NIF3-like protein 1 (NIF3L1), Macaca fascicularis

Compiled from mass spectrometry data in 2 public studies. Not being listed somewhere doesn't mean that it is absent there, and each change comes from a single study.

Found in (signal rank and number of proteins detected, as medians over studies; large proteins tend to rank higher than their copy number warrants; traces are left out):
spinal cord  no. 1400 of 5200 (1 study)
cerebral cortex  no. 1800 of 5300 (1 study)

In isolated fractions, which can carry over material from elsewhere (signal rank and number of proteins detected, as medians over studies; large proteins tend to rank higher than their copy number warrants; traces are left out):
cerebral cortex, synaptosomes  no. 1900 of 7900 (1 study)